cobB (NAD-dependent protein deacetylase) in Staphylococcus aureus

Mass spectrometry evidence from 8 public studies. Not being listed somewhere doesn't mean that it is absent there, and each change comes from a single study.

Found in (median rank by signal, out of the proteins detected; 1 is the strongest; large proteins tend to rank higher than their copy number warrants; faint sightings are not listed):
- cultured cells  rank 970 of 1500 (5 studies, 380 to 1300)

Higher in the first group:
- monensin-resistant mutant 2 vs susceptible parent strain [Staphylococcus aureus USA300 JE2 strains grown in Mueller-Hinton broth]: 1.3x (n=2)
- 0.39 µM I16 vs DMSO, stationary phase [Staphylococcus aureus NCTC 8325 cultures in stationary growth phase]: 1.6x (n=3)
- 6 µM L15 (5 h) vs DMSO [Staphylococcus aureus USA300 Lac (JE2) cells]: 1.7x (n=4)
- 6 h vs 3 h of growth [cells of Staphylococcus aureus USA300 LAC grown in TSB]: 1.5x (n=4)
- 16 h vs 3 h of growth [cells of Staphylococcus aureus USA300 LAC grown in TSB]: 2.2x (n=4)
- 16 h vs 3 h of growth [secreted proteins from Staphylococcus aureus USA300 LAC cultures grown in TSB]: 2.5x (n=4)

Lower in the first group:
- cefazolin (16 µg/mL) vs untreated [Staphylococcus aureus USA300 JE2 cultures in BHI broth]: 1.8x (n=3)